## EGM_13967 (Costars family protein ABRACL) in Macaca fascicularis

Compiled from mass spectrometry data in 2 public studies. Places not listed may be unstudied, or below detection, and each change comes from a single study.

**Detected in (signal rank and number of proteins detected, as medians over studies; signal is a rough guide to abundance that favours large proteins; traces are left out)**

• spinal cord: rank 2800 of 5200 (1 study)
• cerebral cortex: rank 2800 of 5300 (1 study)
• liver: rank 3000 of 4300 (1 study)